Title: PE P-18:0_22:2

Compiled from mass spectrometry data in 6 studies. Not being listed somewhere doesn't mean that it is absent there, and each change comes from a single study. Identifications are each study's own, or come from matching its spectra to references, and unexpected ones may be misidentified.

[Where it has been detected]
* HEK293 cells (Homo sapiens); 1 study
* dedifferentiated liposarcoma cells (Homo sapiens); 1 study
* MCF-7 cells (Homo sapiens); 1 study
* A549 cells (Homo sapiens); 1 study
* bone marrow-derived macrophages (Mus musculus); 1 study
* spinal cord (Mus musculus); 1 study

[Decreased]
* bone marrow-derived macrophages from male C57BL/6J mice; acetylated LDL preload vs untreated: 1.7x (n=4)
* bone marrow-derived macrophages from C57BL/6J mice; TLR7 ligand (48 h) vs untreated: 1.5x (n=4)
* bone marrow-derived macrophages from C57BL/6J mice; TLR9 ligand (48 h) vs untreated: 1.5x (n=4)
* bone marrow-derived macrophages from C57BL/6J mice, IFNAR knockout; TLR4 ligand vs untreated, in IFNAR knockout cells: 1.7x (n=4)
* bone marrow-derived macrophages from C57BL/6J mice, IFNAR knockout; TLR4 ligand plus interferon-gamma vs untreated, in IFNAR knockout cells: 3.1x (n=4)